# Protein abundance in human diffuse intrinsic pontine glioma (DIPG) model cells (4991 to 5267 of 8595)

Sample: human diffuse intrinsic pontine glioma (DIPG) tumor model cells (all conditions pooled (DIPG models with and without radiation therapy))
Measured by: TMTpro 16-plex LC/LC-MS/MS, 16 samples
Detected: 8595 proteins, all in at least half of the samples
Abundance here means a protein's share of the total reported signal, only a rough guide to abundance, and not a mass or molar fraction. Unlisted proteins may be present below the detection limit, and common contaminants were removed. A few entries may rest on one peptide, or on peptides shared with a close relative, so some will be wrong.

| Gene name | Abundance (ppm) |
| --- | --- |
| NSMCE1 | 16 |
| CEMIP2 | 16 |
| SPRYD4 | 16 |
| RABGEF1 | 16 |
| EMC4 | 16 |
| CCNL1 | 16 |
| ATP6V0A2 | 16 |
| BRD1 | 16 |
| SLC44A2 | 16 |
| QRSL1 | 16 |
| FNBP4 | 16 |
| FAM40B | 16 |
| CD276 | 16 |
| CGN | 16 |
| ADGRB1 | 16 |
| CHPF | 16 |
| JUNB | 16 |
| VPS11 | 16 |
| TCF4 | 16 |
| GMEB2 | 16 |
| DDX55 | 16 |
| TTC9C | 16 |
| PARPBP | 16 |
| SHFL | 16 |
| ZNF644 | 16 |
| TRAPPC4 | 16 |
| PTAR1 | 16 |
| DDA1 | 16 |
| SPNS1 | 16 |
| USP19 | 16 |
| ANKZF1 | 16 |
| TTC19 | 16 |
| JAK1 | 16 |
| TRIM16 | 16 |
| SNAP23 | 16 |
| HELZ2 | 16 |
| TGFB1 | 16 |
| CRELD2 | 16 |
| LMCD1 | 16 |
| SNX8 | 16 |
| L1CAM | 16 |
| DNAJC5 | 16 |
| NRP2 | 16 |
| Q6ZNF7 | 16 |
| PIMREG | 16 |
| LRRC1 | 16 |
| TBCK | 16 |
| KBF2 | 16 |
| SOWAHC | 16 |
| FEZ1 | 16 |
| ZNF516 | 16 |
| PSME4 | 16 |
| FHL2 | 16 |
| CC2D1B | 16 |
| VTI1A | 16 |
| MIX23 | 16 |
| ITGA2 | 16 |
| WDR73 | 16 |
| INTS10 | 16 |
| ARNT | 16 |
| LRCH3 | 16 |
| DENND4A | 16 |
| CRTC3 | 16 |
| PLEKHA2 | 16 |
| CDCA5 | 16 |
| uc011jza.2 | 16 |
| SCRN3 | 16 |
| TBC1D1 | 16 |
| MPDZ | 16 |
| UBE2Q2 | 16 |
| TANC1 | 16 |
| PLEKHG4 | 16 |
| CCNYL1 | 16 |
| ARHGAP18 | 16 |
| THAP12 | 16 |
| AKR1C3 | 16 |
| CXXC1 | 16 |
| TRAPPC13 | 16 |
| TMEM104 | 16 |
| KLHL7 | 16 |
| C5orf24 | 16 |
| UBL7 | 16 |
| KIF13A | 16 |
| CIC | 16 |
| PRUNE1 | 16 |
| RAB33A | 16 |
| TRMT1L | 16 |
| UBE3C | 16 |
| SNX4 | 16 |
| ZNF891 | 16 |
| KDM1B | 16 |
| C15orf40 | 16 |
| AAMP | 16 |
| FUCA2 | 16 |
| ATP9A | 16 |
| LPL | 16 |
| AHDC1 | 16 |
| DPF2 | 16 |
| B3KUR0 | 16 |
| FIGNL1 | 16 |
| PDK1 | 16 |
| PDE2A | 16 |
| KCTD12 | 16 |
| ACTR8 | 16 |
| WDSUB1 | 16 |
| SMG8 | 16 |
| MAPK7 | 16 |
| SETD1A | 16 |
| UTP23 | 16 |
| DNAJC6 | 16 |
| DLGAP5 | 16 |
| CDC25B | 16 |
| EXOC2 | 16 |
| RHPN2 | 16 |
| LAMA1 | 16 |
| GEMIN2 | 16 |
| ITPKB | 16 |
| MIF4GD | 16 |
| UBAP2 | 16 |
| TMUB1 | 16 |
| DHTKD1 | 16 |
| PMM1 | 16 |
| RPL22L1 | 16 |
| TTI1 | 16 |
| EIF3M | 16 |
| AKR1C1 | 16 |
| B7Z6H4 | 15 |
| ZBTB11 | 15 |
| FYCO1 | 15 |
| NFXL1 | 15 |
| FMNL1 | 15 |
| ETV6 | 15 |
| KHDC4 | 15 |
| GK | 15 |
| LPIN2 | 15 |
| PAN3 | 15 |
| ACTR5 | 15 |
| POLR1D | 15 |
| CHSY1 | 15 |
| MSMO1 | 15 |
| SLC12A4 | 15 |
| VWA5A | 15 |
| GAB1 | 15 |
| ZFP91 | 15 |
| THBS1 | 15 |
| BET1 | 15 |
| AKAP10 | 15 |
| PDLIM2 | 15 |
| DROSHA | 15 |
| CLMN | 15 |
| MAPKAP1 | 15 |
| AIF1L | 15 |
| TADA3 | 15 |
| NMT2 | 15 |
| MTMR3 | 15 |
| SERPINE2 | 15 |
| POLR2J | 15 |
| TAF5 | 15 |
| ANKRD10 | 15 |
| FAM171A2 | 15 |
| APIP | 15 |
| TCF20 | 15 |
| VPS35L | 15 |
| BUD13 | 15 |
| PHKG1 | 15 |
| BTN3A1 | 15 |
| DKFZp686N2312 | 15 |
| NRCAM | 15 |
| ASF1B | 15 |
| CTAGE3P | 15 |
| LYRM2 | 15 |
| EHBP1L1 | 15 |
| SENP3 | 15 |
| TRAPPC1 | 15 |
| PELI1 | 15 |
| RXRA | 15 |
| CCDC88C | 15 |
| MTARC2 | 15 |
| GALNT7 | 15 |
| ACYP2 | 15 |
| RHOT2 | 15 |
| PARP14 | 15 |
| TJAP1 | 15 |
| CTAGE1 | 15 |
| SMYD5 | 15 |
| LIG4 | 15 |
| ABL1 | 15 |
| NCAPH2 | 15 |
| PTPRE | 15 |
| TXNL4B | 15 |
| ARMCX1 | 15 |
| ASAP3 | 15 |
| CFAP61 | 15 |
| AP3S2 | 15 |
| STRIP1 | 15 |
| C4A | 15 |
| TMEM115 | 15 |
| CYHR1 | 15 |
| LRATD2 | 15 |
| STX16 | 15 |
| DHRS11 | 15 |
| NT5C2 | 15 |
| TENM4 | 15 |
| IGSF3 | 15 |
| AMFR | 15 |
| WDR6 | 15 |
| GTPBP6 | 15 |
| GRIA2 | 15 |
| KIAA0930 | 15 |
| SEMA4C | 15 |
| FAM32A | 15 |
| DHRS13 | 15 |
| RIMOC1 | 15 |
| DDX49 | 15 |
| SS18L1 | 15 |
| RPL7L1 | 15 |
| RAD18 | 15 |
| SYNRG | 15 |
| HSF1 | 15 |
| CEBPG | 15 |
| MCM3AP | 15 |
| DYRK1A | 15 |
| PRKRIP1 | 15 |
| PAAF1 | 15 |
| TENM3 | 15 |
| ANAPC10_146019279_192aa | 15 |
| FFAR4 | 15 |
| NEDD1 | 15 |
| LAMA4 | 15 |
| AFF3 | 15 |
| EEF1AKMT2 | 15 |
| VPS72 | 15 |
| IGSF8 | 15 |
| ACSS3 | 15 |
| VHL | 15 |
| LACTB | 15 |
| FBXO45 | 15 |
| JAG1 | 15 |
| AGO3 | 15 |
| COL6A3 | 15 |
| NISCH | 15 |
| ASPM | 15 |
| RGS7 | 15 |
| B7Z4I6 | 15 |
| INTS7 | 15 |
| PHC1 | 15 |
| MOB2 | 15 |
| GLMN | 15 |
| CCDC102A | 15 |
| FSAF1 | 15 |
| PIK3R1 | 15 |
| D2HGDH | 15 |
| LYSMD2 | 15 |
| DPH6 | 15 |
| PIGU | 15 |
| MIGA1 | 15 |
| NME3 | 15 |
| TRAF3 | 15 |
| RAB23 | 15 |
| PTPN2 | 15 |
| DNAAF2 | 15 |
| YIF1B | 15 |
| PPT2 | 15 |
| ZNF438 | 15 |
| PI4KB | 15 |
| ZNF609 | 15 |
| SNX17 | 15 |
| TSSC4 | 15 |
| TRAFD1 | 15 |
| PFKFB1 | 15 |
| PMS1 | 15 |
| UBR3 | 15 |
| ERCC3 | 15 |
| INCENP | 15 |
| GLI2 | 15 |
| SAP130 | 15 |
| TMEM223 | 15 |